BT_1477 (Fucose isomerase), Bacteroides thetaiotaomicron

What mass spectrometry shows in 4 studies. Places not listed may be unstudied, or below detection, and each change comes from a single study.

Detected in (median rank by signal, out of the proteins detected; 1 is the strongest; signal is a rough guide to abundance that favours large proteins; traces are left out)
• cultured cells (Bacteroides thetaiotaomicron with Agathobacter rectalis)  no. 410 of 2000 (1 study)
• cultured cells  no. 590 of 1900 (4 studies, 500 to 810)

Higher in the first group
• whole cells of Bacteroides thetaiotaomicron VPI-5482 | BT1221 (G6PDH) deletion vs wild type | 1.7x (n=6)
• whole cells of Bacteroides thetaiotaomicron VPI-5482 | rokA (glucokinase) deletion vs wild type | 1.5x (n=5)